**Sus scrofa dynein light chain 1, cytoplasmic (NP_001182043.1)**

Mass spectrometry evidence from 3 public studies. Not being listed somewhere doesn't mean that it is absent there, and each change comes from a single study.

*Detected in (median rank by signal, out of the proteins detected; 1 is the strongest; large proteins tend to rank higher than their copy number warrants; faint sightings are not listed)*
  muscle satellite cells [#660 of 2700 (1 study)]
  skeletal muscle [#700 of 1800 (2 studies, 600 to 800)]
  triceps brachii muscle [#550 of 950 (1 study)]